**GLYMA_11G117600 RRM domain-containing protein in Glycine max**

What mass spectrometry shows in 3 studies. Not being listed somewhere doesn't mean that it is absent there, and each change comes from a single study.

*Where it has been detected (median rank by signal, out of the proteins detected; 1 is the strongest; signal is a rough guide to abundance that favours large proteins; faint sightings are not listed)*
radicle — rank 360 of 3100 (1 study)
leaf — rank 1200 of 7200 (1 study)
root — rank 1200 of 5500 (1 study)

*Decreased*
roots including hypocotyl of 4-day-old soybean seedlings, cultivar Enrei; flooding (2 days) vs non-flooded, in wild type: 2.4x (n=3)
roots including hypocotyl of 4-day-old soybean seedlings, flooding-tolerant mutant line; flooding (2 days) vs non-flooded, in mutant line: 2.2x (n=3)